**Sodium- and chloride-dependent GABA transporter 1 (Slc6a1), Rattus norvegicus**

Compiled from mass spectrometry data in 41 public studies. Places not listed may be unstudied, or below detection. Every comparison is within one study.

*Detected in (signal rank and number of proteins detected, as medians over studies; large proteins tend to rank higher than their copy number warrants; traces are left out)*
retina: #150 of 690 (1 study)
cerebellum molecular layer: #430 of 5100 (1 study)
spinal cord: #600 of 5500 (4 studies, 220 to 1200)
cerebellar white matter: #560 of 4900 (1 study)
cerebral cortex: #560 of 3900 (1 study)
spinal dorsal horn: #400 of 1700 (1 study)
neocortex: #580 of 3300 (1 study)
nucleus accumbens: #860 of 5900 (2 studies, 750 to 960)
hippocampus: #740 of 4200 (10 studies, middle half 490 to 900)
medial amygdala: #950 of 4500 (1 study)
brain: #860 of 3200 (9 studies, middle half 690 to 1000)
frontal cortex: #1200 of 5800 (2 studies, 940 to 1400)
cortical neurons: #1100 of 4700 (1 study)
lateral septum: #1300 of 3800 (1 study)
trigeminal ganglion: #1900 of 4800 (1 study)
medial prefrontal cortex: #2000 of 4500 (1 study)
neurointermediate lobe of pituitary: #4100 of 7000 (1 study)

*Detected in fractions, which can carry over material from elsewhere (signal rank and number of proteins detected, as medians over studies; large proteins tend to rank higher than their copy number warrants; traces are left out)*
hippocampus, synaptoneurosomes: #390 of 3800 (1 study)
hippocampus, synaptosomes: #470 of 2100 (1 study)
frontal cortex, synaptosomes: #860 of 6700 (1 study)
prefrontal cortex, synaptosomes: #510 of 1800 (1 study)
striatum, membranes: #710 of 2400 (1 study)
brain, synaptic vesicles: #890 of 3200 (1 study)

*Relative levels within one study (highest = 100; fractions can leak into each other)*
brain 100

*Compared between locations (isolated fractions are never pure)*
synaptic vesicle fraction vs synaptosome fraction, in Rattus norvegicus brain: 7.2-fold lower (n=3)
brain vs liver, in Rattus norvegicus: quantified only in brain (n=3)
liver vs brain, in Rattus norvegicus: quantified only in brain (n=8, technical repeats)